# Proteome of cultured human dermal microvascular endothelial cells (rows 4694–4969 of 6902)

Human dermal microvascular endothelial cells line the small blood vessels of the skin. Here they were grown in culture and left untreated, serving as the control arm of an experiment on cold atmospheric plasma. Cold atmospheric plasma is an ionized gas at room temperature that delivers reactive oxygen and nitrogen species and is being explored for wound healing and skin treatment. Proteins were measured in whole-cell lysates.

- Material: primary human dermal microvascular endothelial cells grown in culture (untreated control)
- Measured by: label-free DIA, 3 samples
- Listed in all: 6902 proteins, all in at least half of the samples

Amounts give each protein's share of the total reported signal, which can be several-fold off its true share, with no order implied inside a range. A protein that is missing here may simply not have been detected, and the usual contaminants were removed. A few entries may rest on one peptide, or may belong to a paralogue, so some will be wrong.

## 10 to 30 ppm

| symbol | protein name |
| --- | --- |
| ABHD5 | 1-acylglycerol-3-phosphate O-acyltransferase ABHD5 |
| ACBD5 | Acyl-CoA-binding domain-containing protein 5 |
| ADPGK | ADP-dependent glucokinase |
| AKAP8 | A-kinase anchor protein 8 |
| AKT1 | RAC-alpha serine/threonine-protein kinase |
| ALAD | Delta-aminolevulinic acid dehydratase |
| ALKBH7 | Alpha-ketoglutarate-dependent dioxygenase alkB homolog 7, mitochondrial |
| AMOTL2 | Angiomotin-like protein 2 |
| AP1G2 | AP-1 complex subunit gamma-like 2 |
| AP3M2 | AP-3 complex subunit mu-2 |
| ARFRP1 | ADP-ribosylation factor-related protein 1 |
| ARHGAP21 | Rho GTPase-activating protein 21 |
| ARRDC1 | Arrestin domain-containing protein 1 |
| ASRGL1 | Isoaspartyl peptidase/L-asparaginase |
| ATG101 | Autophagy-related protein 101 |
| ATG12 | Ubiquitin-like protein ATG12 |
| ATP2C1 | Calcium-transporting ATPase type 2C member 1 |
| ATPAF1 | ATP synthase mitochondrial F1 complex assembly factor 1 |
| ATRX | Transcriptional regulator ATRX |
| ATXN7L3B | Ataxin-7-like protein 3B |
| BAD | Bcl2-associated agonist of cell death |
| BBX | HMG box transcription factor BBX |
| BLOC1S3 | Biogenesis of lysosome-related organelles complex 1 subunit 3 |
| BLOC1S5 | Biogenesis of lysosome-related organelles complex 1 subunit 5 |
| BORCS6 | BLOC-1-related complex subunit 6 |
| BRD9 | Bromodomain-containing protein 9 |
| BUB1B | Mitotic checkpoint serine/threonine-protein kinase BUB1 beta |
| C19orf25 | UPF0449 protein C19orf25 |
| C1D | Nuclear nucleic acid-binding protein C1D |
| C1GALT1 | Glycoprotein-N-acetylgalactosamine 3-beta-galactosyltransferase 1 |
| C2CD5 | C2 domain-containing protein 5 |
| CA13 | Carbonic anhydrase 13 |
| CALCOCO2 | Calcium-binding and coiled-coil domain-containing protein 2 |
| CARMIL2 | Capping protein, Arp2/3 and myosin-I linker protein 2 |
| CASP4 | Caspase-4 |
| CCNB1 | G2/mitotic-specific cyclin-B1 |
| CCNH | Cyclin-H |
| CD276 | CD276 antigen |
| CDK17 | Cyclin-dependent kinase 17 |
| CDK8 | Cyclin-dependent kinase 8 |
| CEMIP2 | Cell surface hyaluronidase CEMIP2 |
| CENATAC | Centrosomal AT-AC splicing factor |
| CENPV | Centromere protein V |
| CEP192 | Centrosomal protein of 192 kDa |
| CEP85 | Centrosomal protein of 85 kDa |
| CIC | Protein capicua homolog |
| CNBP | CCHC-type zinc finger nucleic acid binding protein |
| COG6 | Conserved oligomeric Golgi complex subunit 6 |
| CRABP2 | Cellular retinoic acid-binding protein 2 |
| CREG1 | Protein CREG1 |
| CUEDC2 | CUE domain-containing protein 2 |
| CUSTOS | Protein CUSTOS |
| CWC25 | Pre-mRNA-splicing factor CWC25 homolog |
| CYP2S1 | Cytochrome P450 2S1 |
| CYREN | Cell cycle regulator of non-homologous end joining |
| DAPK3 | Death-associated protein kinase 3 |
| DDA1 | DET1- and DDB1-associated protein 1 |
| DENND11 | DENN domain-containing protein 11 |
| DGKA | Diacylglycerol kinase alpha |
| DIAPH3 | Protein diaphanous homolog 3 |
| EBI3 | Interleukin-27 subunit beta |
| EEF2K | Eukaryotic elongation factor 2 kinase |
| EHMT2 | Histone-lysine N-methyltransferase EHMT2 |
| ENSG00000249773 | novel zinc finger protein 713 (ZNF713) and mitochondrial ribosomal protein S17 (MRPS17) protein |
| EPB41L1 | Band 4.1-like protein 1 |
| F8A1 | 40-kDa huntingtin-associated protein |
| FANCD2 | Fanconi anemia group D2 protein |
| FBXO38 | F-box only protein 38 |
| FBXO6 | F-box only protein 6 |
| FGF2 | Fibroblast growth factor 2 |
| FHL3 | Four and a half LIM domains protein 3 |
| FKBP1B | Peptidyl-prolyl cis-trans isomerase FKBP1B |
| FNDC3A | Fibronectin type-III domain-containing protein 3A |
| FUCA2 | Plasma alpha-L-fucosidase |
| GALK2 | N-acetylgalactosamine kinase |
| GAMT | Guanidinoacetate N-methyltransferase |
| GCAT | 2-amino-3-ketobutyrate coenzyme A ligase, mitochondrial |
| GDF15 | Growth/differentiation factor 15 |
| GMEB2 | Glucocorticoid modulatory element-binding protein 2 |
| GMNN | Geminin |
| GMPR2 | GMP reductase 2 |
| GOLGA5 | Golgin subfamily A member 5 |
| GPATCH8 | G patch domain-containing protein 8 |
| GTF2H1 | General transcription factor IIH subunit 1 |
| HACD2 | Very-long-chain (3R)-3-hydroxyacyl-CoA dehydratase 2 |
| HCCS | Holocytochrome c-type synthase |
| HDAC3 | Histone deacetylase 3 |
| HLCS | Biotin--protein ligase |
| HMG20B | SWI/SNF-related matrix-associated actin-dependent regulator of chromatin subfamily E member 1-related |
| HPF1 | Histone PARylation factor 1 |
| IAH1 | Isoamyl acetate-hydrolyzing esterase 1 homolog |
| IGSF3 | Immunoglobulin superfamily member 3 |
| INTS14 | Integrator complex subunit 14 |
| INTS2 | Integrator complex subunit 2 |
| IPO11 | Importin-11 |
| IQSEC2 | IQ motif and SEC7 domain-containing protein 2 |
| JAGN1 | Protein jagunal homolog 1 |
| KAT7 | Histone acetyltransferase KAT7 |
| KATNA1 | Katanin p60 ATPase-containing subunit A1 |
| KCTD1 | BTB/POZ domain-containing protein KCTD1 |
| KIF13B | Kinesin-like protein KIF13B |
| KIF18B | Kinesin-like protein KIF18B |
| KIFAP3 | Kinesin-associated protein 3 |
| KLHL26 | Kelch-like protein 26 |
| KMT2D | Histone-lysine N-methyltransferase 2D |
| LAMTOR5 | Ragulator complex protein LAMTOR5 |
| LCP1 | Plastin-2 |
| LENG8 | Leukocyte receptor cluster member 8 |
| LGMN | Legumain |
| LPIN1 | Phosphatidate phosphatase LPIN1 |
| LRCH3 | DISP complex protein LRCH3 |
| LRR1 | Leucine-rich repeat protein 1 |
| LRRC14 | Leucine-rich repeat-containing protein 14 |
| LRRC8A | Volume-regulated anion channel subunit LRRC8A |
| MAN1A2 | Mannosyl-oligosaccharide 1,2-alpha-mannosidase IB |
| MAP1LC3A | Microtubule-associated protein 1 light chain 3 alpha |
| MAP3K2 | Mitogen-activated protein kinase kinase kinase 2 |
| MAPKAPK2 | MAP kinase-activated protein kinase 2 |
| MARS2 | Methionine--tRNA ligase, mitochondrial |
| MBD3 | Methyl-CpG-binding domain protein 3 |
| MBLAC2 | Acyl-coenzyme A thioesterase MBLAC2 |
| MCUB | Calcium uniporter regulatory subunit MCUb, mitochondrial |
| MELK | Maternal embryonic leucine zipper kinase |
| METTL2A | tRNA N(3)-cytidine methyltransferase METTL2A |
| MGAT4B | Alpha-1,3-mannosyl-glycoprotein 4-beta-N-acetylglucosaminyltransferase B |
| MIB1 | E3 ubiquitin-protein ligase MIB1 |
| MIER1 | Mesoderm induction early response protein 1 |
| MRPL30 | Large ribosomal subunit protein uL30m |
| MRPS10 | Small ribosomal subunit protein uS10m |
| MRPS12 | Small ribosomal subunit protein uS12m |
| MRPS14 | Small ribosomal subunit protein uS14m |
| MTARC2 | Mitochondrial amidoxime reducing component 2 |
| MTCL2 | Microtubule cross-linking factor 2 |
| MTG1 | Mitochondrial ribosome-associated GTPase 1 |
| MTHFSD | Methenyltetrahydrofolate synthase domain-containing protein |
| MTIF2 | Translation initiation factor IF-2, mitochondrial |
| MTMR6 | Phosphatidylinositol-3,5-bisphosphate 3-phosphatase MTMR6 |
| MTPAP | Poly(A) RNA polymerase, mitochondrial |
| NAB1 | NGFI-A-binding protein 1 |
| NADK | NAD kinase |
| NAV3 | Neuron navigator 3 |
| NCAPH2 | Condensin-2 complex subunit H2 |
| NCOA7 | Nuclear receptor coactivator 7 |
| NCOR1 | Nuclear receptor corepressor 1 |
| NDUFA1 | NADH dehydrogenase [ubiquinone] 1 alpha subcomplex subunit 1 |
| NDUFA6 | NADH dehydrogenase [ubiquinone] 1 alpha subcomplex subunit 6 |
| NEFL | Neurofilament light polypeptide |
| NFATC1 | Nuclear factor of activated T-cells, cytoplasmic 1 |
| NIBAN1 | Protein Niban 1 |
| NKIRAS2 | NF-kappa-B inhibitor-interacting Ras-like protein 2 |
| NME6 | Nucleoside diphosphate kinase 6 |
| NMT2 | Glycylpeptide N-tetradecanoyltransferase 2 |
| NOL3 | Nucleolar protein 3 |
| NOVA1 | RNA-binding protein Nova-1 |
| NRGN | Neurogranin |
| NSD2 | Histone-lysine N-methyltransferase NSD2 |
| NUDT9 | ADP-ribose pyrophosphatase, mitochondrial |
| OCLN | Occludin |
| OGFOD3 | 2-oxoglutarate and iron-dependent oxygenase domain-containing protein 3 |
| P3H4 | Endoplasmic reticulum protein SC65 |
| PAXBP1 | PAX3- and PAX7-binding protein 1 |
| PDE6D | Retinal rod rhodopsin-sensitive cGMP 3',5'-cyclic phosphodiesterase subunit delta |
| PDRG1 | p53 and DNA damage-regulated protein 1 |
| PEX3 | Peroxisomal biogenesis factor 3 |
| PHF8 | Histone lysine demethylase PHF8 |
| PIGO | GPI ethanolamine phosphate transferase 3, catalytic subunit |
| PIK3R1 | Phosphatidylinositol 3-kinase regulatory subunit alpha |
| PIR | Pirin |
| PKMYT1 | Membrane-associated tyrosine- and threonine-specific cdc2-inhibitory kinase |
| PKN1 | Serine/threonine-protein kinase N1 |
| PKP2 | Plakophilin-2 |
| POGK | Pogo transposable element with KRAB domain |
| POGLUT3 | Protein O-glucosyltransferase 3 |
| POLG2 | DNA polymerase subunit gamma-2 |
| POLR2I | DNA-directed RNA polymerase II subunit RPB9 |
| POLR3G | DNA-directed RNA polymerase III subunit RPC7 |
| POU2F1 | POU domain, class 2, transcription factor 1 |
| PRR11 | Proline-rich protein 11 |
| PTX3 | Pentraxin-related protein PTX3 |
| QRICH1 | Transcriptional regulator QRICH1 |
| QRSL1 | Glutamyl-tRNA(Gln) amidotransferase subunit A, mitochondrial |
| RAB11FIP2 | Rab11 family-interacting protein 2 |
| RAF1 | RAF proto-oncogene serine/threonine-protein kinase |
| RAI1 | Retinoic acid-induced protein 1 |
| RALGAPB | Ral GTPase-activating protein subunit beta |
| RAPGEF1 | Rap guanine nucleotide exchange factor 1 |
| RASA1 | Ras GTPase-activating protein 1 |
| RASSF7 | Ras association domain-containing protein 7 |
| RBM38 | RNA-binding protein 38 |
| RHBDF2 | Inactive rhomboid protein 2 |
| RMC1 | Regulator of MON1-CCZ1 complex |
| ROR1 | Inactive tyrosine-protein kinase transmembrane receptor ROR1 |
| RPUSD4 | Pseudouridylate synthase RPUSD4, mitochondrial |
| RUFY2 | RUN and FYVE domain-containing protein 2 |
| RUSF1 | RUS family member 1 |
| SAAL1 | Protein SAAL1 |
| SAV1 | Protein salvador homolog 1 |
| SC5D | Lathosterol oxidase |
| SDHC | Succinate dehydrogenase cytochrome b560 subunit, mitochondrial |
| SELENOT | Thioredoxin reductase-like selenoprotein T |
| SERPING1 | Plasma protease C1 inhibitor |
| SHANK1 | SH3 and multiple ankyrin repeat domains protein 1 |
| SHCBP1 | SHC SH2 domain-binding protein 1 |
| SHROOM1 | Protein Shroom1 |
| SIL1 | Nucleotide exchange factor SIL1 |
| SIRT6 | NAD-dependent protein deacylase sirtuin-6 |
| SKP2 | S-phase kinase-associated protein 2 |
| SLC16A1 | Monocarboxylate transporter 1 |
| SLC2A6 | Solute carrier family 2, facilitated glucose transporter member 6 |
| SLC35A3 | UDP-N-acetylglucosamine transporter |
| SLC39A11 | Zinc transporter ZIP11 |
| SLC49A4 | Solute carrier family 49 member 4 |
| SLC52A2 | Solute carrier family 52, riboflavin transporter, member 2 |
| SMARCAL1 | SWI/SNF-related matrix-associated actin-dependent regulator of chromatin subfamily A-like protein 1 |
| SNCA | Alpha-synuclein |
| SNUPN | Snurportin-1 |
| SPATA20 | Spermatogenesis-associated protein 20 |
| SPATA33 | Spermatogenesis-associated protein 33 |
| SPINT2 | Kunitz-type protease inhibitor 2 |
| ST3GAL2 | CMP-N-acetylneuraminate-beta-galactosamide-alpha-2,3-sialyltransferase 2 |
| STK38 | Serine/threonine-protein kinase 38 |
| STXBP4 | Syntaxin-binding protein 4 |
| SVIP | Small VCP/p97-interacting protein |
| SYNJ1 | Synaptojanin-1 |
| SYNPO | Synaptopodin |
| TAB2 | TGF-beta-activated kinase 1 and MAP3K7-binding protein 2 |
| TAF2 | Transcription initiation factor TFIID subunit 2 |
| TAF8 | Transcription initiation factor TFIID subunit 8 |
| TBC1D23 | TBC1 domain family member 23 |
| TBC1D24 | TBC1 domain family member 24 |
| TCIRG1 | V-type proton ATPase 116 kDa subunit a 3 |
| TECPR1 | Tectonin beta-propeller repeat-containing protein 1 |
| THAP11 | THAP domain-containing protein 11 |
| TIMM17A | Mitochondrial import inner membrane translocase subunit Tim17-A |
| TIMM29 | Mitochondrial import inner membrane translocase subunit Tim29 |
| TLE5 | TLE family member 5 |
| TM7SF3 | Transmembrane 7 superfamily member 3 |
| TMED8 | Protein TMED8 |
| TMEM102 | Transmembrane protein 102 |
| TMEM147 | BOS complex subunit TMEM147 |
| TMEM205 | Transmembrane protein 205 |
| TNPO2 | Transportin-2 |
| TNRC6B | Trinucleotide repeat-containing gene 6B protein |
| TOX2 | TOX high mobility group box family member 2 |
| TPD52L1 | Tumor protein D53 |
| TRABD | TraB domain-containing protein |
| TRIM3 | Tripartite motif-containing protein 3 |
| TRMT1L | tRNA (guanine(27)-N(2))-dimethyltransferase |
| TSC2 | Tuberin |
| TSC22D1 | TSC22 domain family protein 1 |
| TTC27 | Tetratricopeptide repeat protein 27 |
| TTC28 | Tetratricopeptide repeat protein 28 |
| TUBB4A | Tubulin beta-4A chain |
| UBAC2 | Ubiquitin-associated domain-containing protein 2 |
| UBE2E1 | Ubiquitin-conjugating enzyme E2 E1 |
| URGCP | Up-regulator of cell proliferation |
| URI1 | Unconventional prefoldin RPB5 interactor 1 |
| USP36 | Ubiquitin carboxyl-terminal hydrolase 36 |
| USP9Y | Ubiquitin carboxyl-terminal hydrolase 9Y |
| VRK2 | Serine/threonine-protein kinase VRK2 |
| WBP4 | WW domain-binding protein 4 |
| WDR47 | WD repeat-containing protein 47 |
| WIPI2 | WD repeat domain phosphoinositide-interacting protein 2 |
| XYLB | Xylulose kinase |
| YIPF6 | Protein YIPF6 |
| YJU2 | Splicing factor YJU2 |
| ZBTB33 | Transcriptional regulator Kaiso |
| ZCCHC3 | Zinc finger CCHC domain-containing protein 3 |
| ZDHHC13 | Palmitoyltransferase ZDHHC13 |
| ZFYVE1 | Zinc finger FYVE domain-containing protein 1 |
| ZNF143 | Zinc finger protein 143 |
| ZNF280C | Zinc finger protein 280C |
| ZNF384 | Zinc finger protein 384 |
| ZNF609 | Zinc finger protein 609 |
| ZNF687 | Zinc finger protein 687 |
| ZNF761 | Zinc finger protein 761 |